**Dmel\CG33523, LP10490p in Drosophila melanogaster**

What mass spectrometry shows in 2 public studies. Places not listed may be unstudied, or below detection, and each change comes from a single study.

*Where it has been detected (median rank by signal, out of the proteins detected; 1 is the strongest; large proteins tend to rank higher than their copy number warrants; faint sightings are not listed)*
  S2R+ cells; no. 2500 of 4200 (1 study)

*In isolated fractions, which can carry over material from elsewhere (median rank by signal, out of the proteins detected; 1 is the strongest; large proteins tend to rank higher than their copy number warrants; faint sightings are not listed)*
  L2-4 cells, final pellet; no. 840 of 3300 (1 study)
  L2-4 cells, soluble nuclear extract; no. 1000 of 3800 (1 study)
  L2-4 cells, membranes; no. 1200 of 3900 (1 study)

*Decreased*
  Drosophila S2R+ cells; Fl(2)d knockdown vs lacZ control knockdown: 1.6× (n=4)